== Os01g0709400 (Os01g0709400 protein) in Oryza sativa ==

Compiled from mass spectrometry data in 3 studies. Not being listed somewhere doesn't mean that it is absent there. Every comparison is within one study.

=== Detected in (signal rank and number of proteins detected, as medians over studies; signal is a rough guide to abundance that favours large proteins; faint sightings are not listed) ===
• cultured cells [rank 540 of 1900 (1 study)]
• seed [rank 3100 of 6000 (1 study)]
• seedling [rank 2600 of 4200 (1 study)]

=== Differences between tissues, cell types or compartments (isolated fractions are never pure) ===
• Oryza sativa | seed vs leaf | 2.1× lower (n=3)